**Hydroxyisobutyric acid**

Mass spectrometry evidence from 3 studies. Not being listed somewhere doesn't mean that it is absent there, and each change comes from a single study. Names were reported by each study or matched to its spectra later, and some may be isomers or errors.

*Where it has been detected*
bone marrow (Mus musculus); 1 study
kidney cortex (Mus musculus); 1 study
liver (Mus musculus); 1 study